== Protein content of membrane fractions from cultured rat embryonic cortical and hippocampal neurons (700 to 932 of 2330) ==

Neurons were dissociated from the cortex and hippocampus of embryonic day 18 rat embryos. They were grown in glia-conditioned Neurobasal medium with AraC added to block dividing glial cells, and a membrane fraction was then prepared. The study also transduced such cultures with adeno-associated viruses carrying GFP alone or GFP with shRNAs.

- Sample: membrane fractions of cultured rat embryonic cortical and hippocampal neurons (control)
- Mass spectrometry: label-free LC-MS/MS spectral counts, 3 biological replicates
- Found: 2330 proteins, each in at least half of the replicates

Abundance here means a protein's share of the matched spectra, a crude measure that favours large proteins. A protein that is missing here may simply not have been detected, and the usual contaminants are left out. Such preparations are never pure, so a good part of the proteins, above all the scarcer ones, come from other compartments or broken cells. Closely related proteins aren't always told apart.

symbol	protein	share (%)	annotated_in
Mogs	Mannosyl-oligosaccharide glucosidase	0.039	endoplasmic reticulum
Psmb3	Proteasome subunit beta type-3	0.039	cytoplasm and nucleus
Slc6a1	Sodium- and chloride-dependent GABA transporter 1	0.039	cell membrane and presynapse
Suclg1	Succinate--CoA ligase [ADP/GDP-forming] subunit alpha, mitochondrial	0.039	mitochondrion
Kcnab2	Voltage-gated potassium channel subunit beta-2	0.039	cytoplasm and membrane
Ppme1	Protein phosphatase methylesterase 1	0.039	
Srr	Serine racemase	0.039	
RPS11	Small ribosomal subunit protein uS17	0.039	cytoplasm and nucleus
SKP1	S-phase kinase-associated protein 1	0.039	
Lasp1	LIM and SH3 domain protein 1	0.039	cytoplasm and cell cortex
SEC61A1	Protein transport protein Sec61 subunit alpha isoform 1	0.039	endoplasmic reticulum
Picalm	Phosphatidylinositol-binding clathrin assembly protein	0.038	cell membrane and membrane
Ptbp2	Polypyrimidine tract-binding protein 2	0.038	nucleus
Eif3c	Eukaryotic translation initiation factor 3 subunit C	0.038	cytoplasm
Ptpn11	Tyrosine-protein phosphatase non-receptor type 11	0.038	cytoplasm
Adgrl3	Adhesion G protein-coupled receptor L3	0.038	cell membrane and postsynaptic cell membrane
Dync1i2	Cytoplasmic dynein 1 intermediate chain 2	0.038	cytoplasm and cytoskeleton
Bpnt1	3'(2'),5'-bisphosphate nucleotidase 1	0.038	
Prkar1a	cAMP-dependent protein kinase type I-alpha regulatory subunit	0.038	cell membrane
Fabp3	Fatty acid-binding protein, heart	0.038	cytoplasm
FBL	rRNA 2'-O-methyltransferase fibrillarin	0.038	nucleus and nucleolus
Qdpr	Dihydropteridine reductase	0.038	
GABRB3	Gamma-aminobutyric acid receptor subunit beta-3	0.038	postsynaptic cell membrane and cell membrane
Hnrnph2	Heterogeneous nuclear ribonucleoprotein H2	0.038	nucleus and nucleoplasm
Dpp10	Inactive dipeptidyl peptidase 10	0.038	cell membrane
Aldh9a1	4-trimethylaminobutyraldehyde dehydrogenase	0.038	cytoplasm and cytosol
Ssb	Lupus La protein homolog	0.038	nucleus
Prpf19	Pre-mRNA-processing factor 19	0.038	nucleus and nucleoplasm
Erc2	ERC protein 2	0.038	cytoplasm and synapse
Mvd	Diphosphomevalonate decarboxylase	0.038	cytoplasm
Kcnma1	Calcium-activated potassium channel subunit alpha-1	0.037	cell membrane
Sirpa	Tyrosine-protein phosphatase non-receptor type substrate 1	0.037	membrane
Cdh2	Cadherin-2	0.037	cell membrane and sarcolemma
Gba2	Non-lysosomal glucosylceramidase	0.037	endoplasmic reticulum and Golgi
PEA15	Astrocytic phosphoprotein PEA-15	0.037	cytoplasm
Ftl1/Ripor2	Ferritin light chain 1	0.037	cytoplasmic vesicle and autophagosome
Uqcrfs1	Cytochrome b-c1 complex subunit Rieske, mitochondrial	0.037	mitochondrion
Etfdh	Electron transfer flavoprotein-ubiquinone oxidoreductase, mitochondrial	0.037	mitochondrion
Cacng8	Voltage-dependent calcium channel gamma-8 subunit	0.037	cell membrane and postsynaptic density membrane
C1qbp	Complement component 1 Q subcomponent-binding protein, mitochondrial	0.037	mitochondrion and nucleus
Asah1	Acid ceramidase	0.037	lysosome and secreted
Rpl13a	Large ribosomal subunit protein uL13	0.037	cytoplasm
Mtco2	Cytochrome c oxidase subunit 2	0.037	mitochondrion
RPS18	Small ribosomal subunit protein uS13	0.037	cytoplasm
Tmed10	Transmembrane emp24 domain-containing protein 10	0.037	endoplasmic reticulum and Golgi
Psma3	Proteasome subunit alpha type-3	0.037	cytoplasm and nucleus
Psmb2	Proteasome subunit beta type-2	0.037	cytoplasm and nucleus
Rab4b	Ras-related protein Rab-4B	0.037	cell membrane and early endosome membrane
Scarb2	Lysosome membrane protein 2	0.037	lysosome
Adh5	Alcohol dehydrogenase class-3	0.037	cytoplasm
Mthfd1	C-1-tetrahydrofolate synthase, cytoplasmic	0.037	cytoplasm
Syngap1	Ras/Rap GTPase-activating protein SynGAP	0.037	membrane and synapse
Gna11	Guanine nucleotide-binding protein subunit alpha-11	0.037	cell membrane and cytoplasm
H2aj	Histone H2A.J	0.036	nucleus and chromosome
Pgam5	Serine/threonine-protein phosphatase PGAM5, mitochondrial	0.036	mitochondrion
Mpst	3-mercaptopyruvate sulfurtransferase	0.036	cytoplasm and mitochondrion
Sgta	Small glutamine-rich tetratricopeptide repeat-containing protein alpha	0.036	cytoplasm and nucleus
Rpl18	Large ribosomal subunit protein eL18	0.036	cytoplasm and cytosol
Epn1	Epsin-1	0.036	cytoplasm and cell membrane
Ctsb	Cathepsin B	0.036	lysosome and melanosome
Aprt	Adenine phosphoribosyltransferase	0.036	cytoplasm
Cotl1	Coactosin-like protein	0.036	cytoplasm and cytoskeleton
Qars1	Glutamine--tRNA ligase	0.036	cytoplasm and cytosol
Eif3b	Eukaryotic translation initiation factor 3 subunit B	0.036	cytoplasm and stress granule
Eef1a2	Elongation factor 1-alpha 2	0.036	endoplasmic reticulum
Pitpna	Phosphatidylinositol transfer protein alpha isoform	0.036	cytoplasm and nucleus
Taldo1	Transaldolase	0.036	nucleus and cytoplasm
Prpsap2	Phosphoribosyl pyrophosphate synthase-associated protein 2	0.036	
Prdx6	Peroxiredoxin-6	0.036	cytoplasm and lysosome
Ilf3	Interleukin enhancer-binding factor 3	0.036	nucleus and nucleolus
Prdx5	Peroxiredoxin-5, mitochondrial	0.036	mitochondrion and cytoplasm
Armc10	Armadillo repeat-containing protein 10	0.036	endoplasmic reticulum and mitochondrion
Exoc2	Exocyst complex component 2	0.036	midbody and midbody ring
Rab12	Ras-related protein Rab-12	0.036	recycling endosome membrane and lysosome
Hibch	3-hydroxyisobutyryl-CoA hydrolase, mitochondrial	0.036	mitochondrion
Cnp	2',3'-cyclic-nucleotide 3'-phosphodiesterase	0.036	membrane and melanosome
Pcyt2	Ethanolamine-phosphate cytidylyltransferase	0.036	
Pi4k2a	Phosphatidylinositol 4-kinase type 2-alpha	0.036	Golgi and membrane raft
Ak3	GTP:AMP phosphotransferase AK3, mitochondrial	0.036	mitochondrion
Acadvl	Very long-chain specific acyl-CoA dehydrogenase, mitochondrial	0.036	mitochondrion
Lin7c	Protein lin-7 homolog C	0.036	cell membrane and basolateral cell membrane
Ptgfrn	Prostaglandin F2 receptor negative regulator	0.036	endoplasmic reticulum and Golgi
Taok1	Serine/threonine-protein kinase TAO1	0.035	cytoplasm
Strap	Serine-threonine kinase receptor-associated protein	0.035	cytoplasm and nucleus
Dbnl	Drebrin-like protein	0.035	cytoplasm and cytoskeleton
Aldh1b1	Aldehyde dehydrogenase X, mitochondrial	0.035	mitochondrion
Tm9sf2	Transmembrane 9 superfamily member 2	0.035	endosome membrane and Golgi
Tomm22	Mitochondrial import receptor subunit TOM22 homolog	0.035	mitochondrion
Lrpap1	Alpha-2-macroglobulin receptor-associated protein	0.035	rough endoplasmic reticulum lumen and endoplasmic reticulum
Ndufa5	NADH dehydrogenase [ubiquinone] 1 alpha subcomplex subunit 5	0.035	mitochondrion
Cttnbp2	Cortactin-binding protein 2	0.035	cytoplasm and cell cortex
Grip1	Glutamate receptor-interacting protein 1	0.035	cytoplasmic vesicle and perikaryon
Tpt1	Translationally-controlled tumor protein	0.035	cytoplasm
Pigs	GPI-anchor transamidase component PIGS	0.035	endoplasmic reticulum
GABBR2	Gamma-aminobutyric acid type B receptor subunit 2	0.035	cell membrane and postsynaptic cell membrane
Gnai3	Guanine nucleotide-binding protein G(i) subunit alpha-3	0.034	cytoplasm and cell membrane
Oxr1	Oxidation resistance protein 1	0.034	mitochondrion
Myg1	MYG1 exonuclease	0.034	nucleus and nucleoplasm
Trim46	Tripartite motif-containing protein 46	0.034	cell projection and axon
Rpl18a	Large ribosomal subunit protein eL20	0.034	cytoplasm
Gripap1	GRIP1-associated protein 1	0.034	early endosome membrane and recycling endosome membrane
Nsfl1c	NSFL1 cofactor p47	0.034	nucleus and Golgi
Safb	Scaffold attachment factor B1	0.034	nucleus
Pdxp	Chronophin	0.034	cytoplasm and cytosol
Hint1	Adenosine 5'-monophosphoramidase HINT1	0.034	cytoplasm and nucleus
Dnajb11	DnaJ homolog subfamily B member 11	0.034	endoplasmic reticulum
RPS15A	Small ribosomal subunit protein uS8	0.034	cytoplasm and nucleus
Grm7	Metabotropic glutamate receptor 7	0.034	cell membrane
Dync1li2	Cytoplasmic dynein 1 light intermediate chain 2	0.034	cytoplasm and cytoskeleton
Aldh6a1	Methylmalonate-semialdehyde/malonate-semialdehyde dehydrogenase [acylating], mitochondrial	0.034	mitochondrion
Mcts1	Malignant T-cell-amplified sequence 1	0.034	cytoplasm
Grm2	Metabotropic glutamate receptor 2	0.033	cell membrane and synapse
Sipa1l1	Signal-induced proliferation-associated 1-like protein 1	0.033	cytoplasm and cytoskeleton
Grpel1	GrpE protein homolog 1, mitochondrial	0.033	mitochondrion
Ggt7	Glutathione hydrolase 7	0.033	membrane
GABRA1	Gamma-aminobutyric acid receptor subunit alpha-1	0.033	postsynaptic cell membrane and cell membrane
Fkbp1a	Peptidyl-prolyl cis-trans isomerase FKBP1A	0.033	cytoplasm and cytosol
Cd200	OX-2 membrane glycoprotein	0.033	cell membrane
RPS2	Small ribosomal subunit protein uS5	0.033	cytoplasm and nucleus
Pgls	6-phosphogluconolactonase	0.033	cytoplasm
Erp29	Endoplasmic reticulum resident protein 29	0.033	endoplasmic reticulum and melanosome
Gstz1	Maleylacetoacetate isomerase	0.033	cytoplasm
Vps33a	Vacuolar protein sorting-associated protein 33A	0.033	cytoplasmic vesicle and late endosome membrane
Pmpca	Mitochondrial-processing peptidase subunit alpha	0.033	mitochondrion
Sult4a1	Sulfotransferase 4A1	0.033	cytoplasm
Tppp	Tubulin polymerization-promoting protein	0.033	Golgi and cytoplasm
Dynll2	Dynein light chain 2, cytoplasmic	0.033	cytoplasm and cytoskeleton
Msn	Moesin	0.033	cell membrane and cytoplasm
PPP2CB	Serine/threonine-protein phosphatase 2A catalytic subunit beta isoform	0.032	cytoplasm and nucleus
Ube2n	Ubiquitin-conjugating enzyme E2 N	0.032	
Cacnb1	Voltage-dependent L-type calcium channel subunit beta-1	0.032	cell membrane and sarcolemma
Anxa2	Annexin A2	0.032	secreted and extracellular space
Abi1	Abl interactor 1	0.032	cytoplasm and nucleus
Enpp5	Ectonucleotide pyrophosphatase/phosphodiesterase family member 5	0.032	membrane
Eef1d	Elongation factor 1-delta	0.032	nucleus
Ppp2r5b	Serine/threonine-protein phosphatase 2A 56 kDa regulatory subunit beta isoform	0.032	cytoplasm
RPS13	Small ribosomal subunit protein uS15	0.032	cytoplasm and nucleus
Sh3gl3	Endophilin-A3	0.032	cytoplasm and early endosome membrane
Ndufv2	NADH dehydrogenase [ubiquinone] flavoprotein 2, mitochondrial	0.032	mitochondrion
Twf1	Twinfilin-1	0.032	cytoplasm and cytoskeleton
Gnl1	Guanine nucleotide-binding protein-like 1	0.032	
Necap1	Adaptin ear-binding coat-associated protein 1	0.032	cytoplasmic vesicle and clathrin-coated vesicle membrane
Rps17	Small ribosomal subunit protein eS17	0.032	cytoplasm and nucleus
Septin2	Septin-2	0.032	cytoplasm and cytoskeleton
Lap3	Cytosol aminopeptidase	0.032	cytoplasm
Sh3gl1	Endophilin-A2	0.032	cytoplasm and early endosome membrane
Mpc2	Mitochondrial pyruvate carrier 2	0.032	mitochondrion
Mob4	MOB-like protein phocein	0.032	cytoplasm and perinuclear region
Syt11	Synaptotagmin-11	0.032	cytoplasmic vesicle membrane and perikaryon
Exoc7	Exocyst complex component 7	0.032	cytoplasm and cytosol
Myo1c	Unconventional myosin-Ic	0.031	cytoplasm and nucleus
Gucy1a1	Guanylate cyclase soluble subunit alpha-1	0.031	cytoplasm
Cpne1	Copine-1	0.031	nucleus and cytoplasm
Atp5mg	ATP synthase F(0) complex subunit g, mitochondrial	0.031	mitochondrion
MYL12B/MYL12A	Myosin regulatory light chain 12B	0.031	
Vapb	Vesicle-associated membrane protein-associated protein B	0.031	endoplasmic reticulum
Esd	S-formylglutathione hydrolase	0.031	cytoplasm and cytoplasmic vesicle
Arfgap1	ADP-ribosylation factor GTPase-activating protein 1	0.031	cytoplasm and Golgi
Lamp1	Lysosome-associated membrane glycoprotein 1	0.031	lysosome and endosome membrane
Chid1	Chitinase domain-containing protein 1	0.031	secreted and lysosome
Spns1	Protein spinster homolog 1	0.031	lysosome
Syn3	Synapsin-3	0.031	cytoplasmic vesicle and secretory vesicle
Cdipt	CDP-diacylglycerol--inositol 3-phosphatidyltransferase	0.031	endoplasmic reticulum and cell membrane
Gna13	Guanine nucleotide-binding protein subunit alpha-13	0.031	membrane and melanosome
Pam	Peptidylglycine alpha-amidating monooxygenase	0.031	cytoplasmic vesicle and secretory vesicle membrane
Rps16	Small ribosomal subunit protein uS9	0.031	cytoplasm and nucleus
Sirt2	NAD-dependent protein deacetylase sirtuin-2	0.031	nucleus and cytoplasm
Fkbp4	Peptidyl-prolyl cis-trans isomerase FKBP4	0.031	cytoplasm and cytosol
Dhodh	Dihydroorotate dehydrogenase (quinone), mitochondrial	0.031	mitochondrion
Itpa	Inosine triphosphate pyrophosphatase	0.031	cytoplasm
Eloc	Elongin-C	0.031	nucleus
Ndrg4	Protein NDRG4	0.031	cytoplasm and cytosol
Pak1	Serine/threonine-protein kinase PAK 1	0.031	cytoplasm and cell junction
Pcmt1	Protein-L-isoaspartate(D-aspartate) O-methyltransferase	0.031	cytoplasm and cytosol
Pepd	Xaa-Pro dipeptidase	0.031	
RPL10A	Large ribosomal subunit protein uL1	0.031	cytoplasm
Dpp7	Dipeptidyl peptidase 2	0.031	lysosome and cytoplasmic vesicle
Nlgn2	Neuroligin-2	0.031	cell membrane and postsynaptic cell membrane
Csnk1g1	Casein kinase I isoform gamma-1	0.03	cytoplasm
Gria1	Glutamate receptor 1	0.03	cell membrane and endoplasmic reticulum
Ptpn1	Tyrosine-protein phosphatase non-receptor type 1	0.03	endoplasmic reticulum
Smpd3	Sphingomyelin phosphodiesterase 3	0.03	Golgi and cell membrane
Plgrkt	Plasminogen receptor (KT)	0.03	cell membrane
Sod1	Superoxide dismutase [Cu-Zn]	0.03	cytoplasm and nucleus
GABRG2	Gamma-aminobutyric acid receptor subunit gamma-2	0.03	postsynaptic cell membrane and cell membrane
Itfg1	T-cell immunomodulatory protein	0.03	secreted and cell membrane
Tmed9	Transmembrane emp24 domain-containing protein 9	0.03	endoplasmic reticulum and Golgi
Gstp1	Glutathione S-transferase P	0.03	cytoplasm and mitochondrion
Nlgn3	Neuroligin-3	0.03	cell membrane and synapse
Adgrl2	Adhesion G protein-coupled receptor L2	0.03	postsynaptic cell membrane
Phyhip	Phytanoyl-CoA hydroxylase-interacting protein	0.03	
Edc4	Enhancer of mRNA-decapping protein 4	0.03	cytoplasm and p-body
NCS1	Neuronal calcium sensor 1	0.03	Golgi and postsynaptic density
TUBA4A	Tubulin alpha-4A chain	0.03	cytoplasm and cytoskeleton
Ttyh1	Protein tweety homolog 1	0.03	cell membrane
Impdh2	Inosine-5'-monophosphate dehydrogenase 2	0.03	cytoplasm and nucleus
Pip4k2b	Phosphatidylinositol 5-phosphate 4-kinase type-2 beta	0.03	endoplasmic reticulum and cell membrane
Cdk5	Cyclin-dependent kinase 5	0.03	cytoplasm and nucleus
Slc7a5	Large neutral amino acids transporter small subunit 1	0.03	apical cell membrane and cell membrane
Lancl1	Glutathione S-transferase LANCL1	0.03	cytoplasm and cell membrane
Fahd2a	Oxaloacetate tautomerase Fahd2a, mitochondrial	0.03	mitochondrion
Aarsd1	Alanyl-tRNA editing protein Aarsd1	0.029	cytoplasm
EIF4H	Eukaryotic translation initiation factor 4H	0.029	cytoplasm and perinuclear region
Nit1	Deaminated glutathione amidase	0.029	mitochondrion and cytoplasm
Numbl	Numb-like protein	0.029	cytoplasm
Gfm1	Elongation factor G, mitochondrial	0.029	mitochondrion
Tmem35a	Novel acetylcholine receptor chaperone	0.029	peroxisome and cytoplasmic vesicle
Ccdc47	PAT complex subunit CCDC47	0.029	endoplasmic reticulum and rough endoplasmic reticulum membrane
Plbd2	Putative phospholipase B-like 2	0.029	lysosome
Nme2	Nucleoside diphosphate kinase B	0.029	cytoplasm and cell projection
Itpr1	Inositol 1,4,5-trisphosphate-gated calcium channel ITPR1	0.029	endoplasmic reticulum and cytoplasmic vesicle
Cyb5r1	NADH-cytochrome b5 reductase 1	0.029	membrane
MYL6	Myosin light polypeptide 6	0.029	
Ephx1	Epoxide hydrolase 1	0.029	microsome membrane and endoplasmic reticulum
Bag6	Large proline-rich protein BAG6	0.029	cytoplasm and cytosol
ETF1	Eukaryotic peptide chain release factor subunit 1	0.029	cytoplasm
Coro1b	Coronin-1B	0.029	cytoplasm and cytoskeleton
Tomm34	Mitochondrial import receptor subunit TOM34	0.029	cytoplasm and mitochondrion
Vcpip1	Deubiquitinating protein VCPIP1	0.029	nucleus and cytoplasm
Ddah1	N(G),N(G)-dimethylarginine dimethylaminohydrolase 1	0.029	
Glrx3	Glutaredoxin-3	0.029	cytoplasm and cytosol
Fdxr	NADPH:adrenodoxin oxidoreductase, mitochondrial	0.029	mitochondrion
Atcay	Caytaxin	0.029	cell projection and axon
PPP6C	Serine/threonine-protein phosphatase 6 catalytic subunit	0.029	mitochondrion and cytoplasm
Cox6c2	Cytochrome c oxidase subunit 6C-2	0.029	mitochondrion
Pdk1	[Pyruvate dehydrogenase (acetyl-transferring)] kinase isozyme 1, mitochondrial	0.029	mitochondrion
Dhrs7b	Dehydrogenase/reductase SDR family member 7B	0.029	endoplasmic reticulum
Txnrd1	Thioredoxin reductase 1, cytoplasmic	0.029	cytoplasm
Clip1	CAP-Gly domain-containing linker protein 1	0.029	cytoplasm and cytoskeleton
HRAS	GTPase HRas	0.029	cell membrane and Golgi
Naxd	ATP-dependent (S)-NAD(P)H-hydrate dehydratase	0.028	mitochondrion
Psap	Prosaposin	0.028	lysosome and secreted
Psmb4	Proteasome subunit beta type-4	0.028	cytoplasm and nucleus